Title: Pyruvate dehydrogenase E1 component subunit alpha (ace-2), Neurospora crassa [Q7RYJ2]

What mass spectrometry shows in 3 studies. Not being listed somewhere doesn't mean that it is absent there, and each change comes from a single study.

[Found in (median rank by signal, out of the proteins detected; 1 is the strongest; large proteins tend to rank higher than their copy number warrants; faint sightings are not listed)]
  cultured cells: no. 110 of 3200 (2 studies, 71 to 160)
  mycelium: no. 180 of 3600 (1 study)
  conidia: no. 240 of 3600 (1 study)